Title: Cavia porcellus IQGAP1 – Uncharacterized protein [H0VQ01]

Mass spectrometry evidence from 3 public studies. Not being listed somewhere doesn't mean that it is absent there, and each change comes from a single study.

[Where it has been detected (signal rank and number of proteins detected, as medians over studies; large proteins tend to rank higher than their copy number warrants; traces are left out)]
* sclera | rank 29 of 6100 (1 study)
* choroid | rank 34 of 6700 (1 study)
* cochlea | rank 160 of 1300 (1 study)
* retina | rank 450 of 6600 (1 study)

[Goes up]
* left ventricle free wall of guinea pig hearts; aortic constriction plus isoproterenol heart failure vs sham control: 1.5× (n=4)